## At2g27360 (GDSL esterase/lipase At2g27360), Arabidopsis thaliana

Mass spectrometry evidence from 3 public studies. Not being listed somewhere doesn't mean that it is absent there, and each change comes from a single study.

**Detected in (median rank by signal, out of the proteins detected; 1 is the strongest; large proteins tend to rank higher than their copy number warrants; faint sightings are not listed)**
* seedling  rank 3400 of 5500 (2 studies, 3000 to 3800)

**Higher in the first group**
* carbon starvation vs control with carbon, in Arabidopsis thaliana Col-0 plants: 1.8× (n=4)

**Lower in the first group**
* nitrogen starvation vs control with nitrogen, in atg8 nine-gene mutant, in Arabidopsis thaliana plants: 2× (n=4)